Title: Xenopus tropicalis serpinb6 (Serpin family B member 6)

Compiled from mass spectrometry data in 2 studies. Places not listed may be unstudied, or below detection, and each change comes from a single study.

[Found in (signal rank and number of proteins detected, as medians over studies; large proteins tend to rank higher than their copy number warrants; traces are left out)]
- embryo [#410 of 1900 (1 study)]
- toe tip [#1200 of 2300 (1 study)]
- toe tip with claw [#1200 of 2100 (1 study)]
- back skin [#1300 of 2100 (1 study)]